## Chaetomium thermophilum CTHT_0003210 (UDP-N-acetylglucosamine transporter-like protein) [G0RZJ8]

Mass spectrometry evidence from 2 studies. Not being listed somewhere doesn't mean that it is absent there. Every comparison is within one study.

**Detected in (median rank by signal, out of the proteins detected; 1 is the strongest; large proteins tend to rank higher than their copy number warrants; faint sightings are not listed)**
  cultured cells; #3400 of 5000 (1 study)

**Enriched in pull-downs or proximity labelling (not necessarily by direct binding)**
  anti-FLAG pull-downs from Chaetomium thermophilum membranes; SND3-TwinStrep/CCDC47-FLAG pull-down vs wild-type control pull-down: quantified only in SND3/CCDC47 IP (n=4)
  ribosome-pellet fraction of anti-FLAG pull-downs from Chaetomium thermophilum membranes; SND3-TwinStrep/CCDC47-FLAG pull-down vs wild-type control pull-down, both in the ribosome-pellet fraction: quantified only in SND3/CCDC47 pellet (n=4)